Dynlt3 – Dynein light chain Tctex-type 3, Rattus norvegicus

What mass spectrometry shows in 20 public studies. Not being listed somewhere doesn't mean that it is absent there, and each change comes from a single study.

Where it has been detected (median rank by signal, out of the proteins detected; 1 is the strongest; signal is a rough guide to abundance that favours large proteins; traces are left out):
spinal cord	#1200 of 6700 (2 studies, 640 to 1700)
PC12 cells	#1100 of 3900 (1 study)
lung	#1700 of 7600 (2 studies, 1700 to 1800)
kidney	#1900 of 5100 (1 study)
hippocampus	#1900 of 4400 (4 studies, 660 to 5000)
testis	#2100 of 5600 (1 study)
skeletal muscle	#1700 of 3400 (1 study)
medial amygdala	#2000 of 4500 (1 study)
submandibular gland	#2000 of 4700 (1 study)
cerebral cortex	#2000 of 3900 (1 study)
brain	#1900 of 3300 (3 studies, 1200 to 2600)
neocortex	#1900 of 3300 (1 study)
bone marrow mesenchymal stromal cells	#3300 of 7300 (1 study)
trigeminal ganglion	#2800 of 4800 (1 study)
left ventricle	#3500 of 5400 (1 study)
right atrium	#3700 of 5700 (1 study)
left atrium	#3700 of 5600 (1 study)
right ventricle	#3600 of 5300 (1 study)
frontal cortex	#4600 of 6700 (1 study)

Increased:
angiotumoroid (tumor cells plus microvascular fragments) vs microvascular fragment spheroid [angiotumoroids of primary rat breast tumor cells co-cultured with adipose-derived microvascular fragments in low-attachment culture vs spheroids of rat adipose-derived microvascular fragments grown in low-attachment culture]: 1.5× (n=4)
cryoapplication spinal cord injury site vs intact (15 h) [spinal cord of adult Sprague-Dawley rats]: 1.9× (n=2)

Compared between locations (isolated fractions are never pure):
brain vs liver [Rattus norvegicus]: quantified only in brain (n=3)